Title: Proteins captured by the AMPylation probe proN6pA versus DMSO in human HEK293T cells

AMPylation is the attachment of adenosine monophosphate to serine, threonine or tyrosine side chains of proteins. proN6pA is a cell-permeable phosphoramidate pronucleotide of an alkyne-bearing adenosine analogue, which cells convert into a nucleotide that can be transferred onto proteins. HEK293T cells were treated with the probe or with DMSO, and labelled proteins were enriched by click chemistry and quantified.

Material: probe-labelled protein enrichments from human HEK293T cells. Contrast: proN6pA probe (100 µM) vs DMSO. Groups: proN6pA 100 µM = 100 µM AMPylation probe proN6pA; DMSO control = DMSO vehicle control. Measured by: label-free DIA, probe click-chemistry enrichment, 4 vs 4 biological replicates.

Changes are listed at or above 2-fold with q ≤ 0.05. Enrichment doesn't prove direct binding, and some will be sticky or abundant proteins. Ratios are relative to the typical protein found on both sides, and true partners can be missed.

Of 6225 proteins compared, 58 were enriched.

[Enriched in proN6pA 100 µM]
- Q59E90 Alpha-mannosidase [61×, 4/4 agree, q=7e-08]
- PLBD2 [51×, 4/4 agree, q=3e-08]
- ACP2 [50×, 4/4 agree, q=8e-06]
- CTSA [29×, 4/4 agree, q=2e-06]
- SCPEP1 [24×, 4/4 agree, q=5e-09]
- CLN5 [23×, 4/4 agree, q=4e-07]
- CTSB [23×, 4/4 agree, q=9e-09]
- B3KW79 Carboxypeptidase [19×, 4/4 agree, q=5e-09]
- C0LQF2 Deoxyribonuclease-2-alpha [19×, 4/4 agree, q=1e-07]
- CTSC [17×, 4/4 agree, q=4e-08]
- GNS [14×, 4/4 agree, q=1e-07]
- CTSV [11×, 4/4 agree, q=6e-08]
- SGSH [9.3×, 4/4 agree, q=4e-08]
- PLD3 [9.1×, 4/4 agree, q=3e-08]
- ABHD6 [9.1×, 4/4 agree, q=4e-06]
- CIRBP [9×, 4/4 agree, q=4e-08]
- HEXB [8.7×, 4/4 agree, q=1e-07]
- TMEM106B [8.1×, 4/4 agree, q=5e-07]
- LIPA [8×, 4/4 agree, q=2e-07]
- LGMN [7.6×, 4/4 agree, q=2e-06]
- ARSB [7.4×, 4/4 agree, q=3e-05]
- CTSD [7.2×, 4/4 agree, q=2e-06]
- SCARB2 [6.6×, 4/4 agree, q=4e-08]
- GAA [5.1×, 4/4 agree, q=0.0003]
- FUCA1 [4.7×, 4/4 agree, q=9e-07]
- CES3 [3.6×, 4/4 agree, q=0.0002]
- ABHD10 [3.4×, 4/4 agree, q=9e-07]
- NCSTN [3.4×, 4/4 agree, q=2e-05]
- IFRD1 [3.4×, 4/4 agree, q=2e-05]
- HEXA [3.3×, 4/4 agree, q=2e-05]
- SCARB1 [3.1×, 4/4 agree, q=3e-05]
- NAGLU [3×, 4/4 agree, q=2e-05]
- GGH [2.6×, 4/4 agree, q=8e-06]
- GLA [2.5×, 4/4 agree, q=0.0003]
- PPME1 [2.4×, 4/4 agree, q=4e-06]
- NEU1 [2.4×, 4/4 agree, q=2e-05]
- NEBL [2.3×, 4/4 agree, q=0.02]
- SCRN3 [2.3×, 4/4 agree, q=2e-05]
- USP12/USP46 [2.3×, 2/2 agree, q=0.03]
- PTGES2 [2.3×, 4/4 agree, q=0.002]
- NPC1 [2.3×, 4/4 agree, q=0.0003]
- CREBZF [2.3×, 4/4 agree, q=0.04]
- GUSB [2.2×, 4/4 agree, q=0.0004]
- ABHD11 [2.1×, 4/4 agree, q=0.002]
- CEBPB [2.1×, 4/4 agree, q=8e-05]
- SLC25A22 [2.1×, 4/4 agree, q=0.0002]
- GLB1 [2×, 4/4 agree, q=0.0001]

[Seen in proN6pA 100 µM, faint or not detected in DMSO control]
- ETAA1 [4/4 replicates]
- NPC2 [4/4 replicates]
- PLA2G15 [4/4 replicates]
- EPDR1 [4/4 replicates]
- CES2 [4/4 replicates]
- PNPLA4 [4/4 replicates]
- AGA [4/4 replicates]
- ITSN1 [4/4 replicates]
- MANBA [4/4 replicates]
- MAN2B2 [4/4 replicates]
- ADCK2 [4/4 replicates]

Lysosomal enzymes dominate the list: glycosidases (alpha-mannosidase, HEXB, GAA, FUCA1, GLB1, MANBA), sulfatases (GNS, ARSB, SGSH), proteases (CTSA, CTSB, CTSC, CTSD, legumain), PLD3 and DNase II. This fits earlier reports that nucleotide probes label lysosomal proteins. Some serine hydrolases such as CES2, CES3 and ABHD6 are captured too, which may partly reflect processing of the phosphoramidate pronucleotide.